## Tartrate-resistant acid phosphatase type 5 (ACP5), Sus scrofa

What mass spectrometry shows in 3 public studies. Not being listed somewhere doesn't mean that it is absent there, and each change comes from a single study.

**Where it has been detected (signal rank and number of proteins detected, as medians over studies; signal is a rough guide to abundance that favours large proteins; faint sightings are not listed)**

- ileal contents [rank 30 of 270 (1 study)]
- endometrium [rank 640 of 5100 (1 study)]
- liver [rank 3600 of 5600 (1 study)]